2,3,4,5-tetrahydropyridine-2,6-dicarboxylate N-succinyltransferase (dapD), Zymomonas mobilis

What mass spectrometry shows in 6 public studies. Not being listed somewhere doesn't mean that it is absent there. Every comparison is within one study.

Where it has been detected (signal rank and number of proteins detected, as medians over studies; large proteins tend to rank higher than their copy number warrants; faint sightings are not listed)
  cultured cells	no. 180 of 1500 (6 studies, 140 to 240)

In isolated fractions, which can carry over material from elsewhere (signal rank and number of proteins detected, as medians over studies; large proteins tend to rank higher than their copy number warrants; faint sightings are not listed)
  cultured cells, culture medium	no. 180 of 1200 (1 study)

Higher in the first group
  Zymomonas mobilis ZM4 cultures grown anaerobically | 100% hydrolysate vs minimal medium | 1.9× (n=3)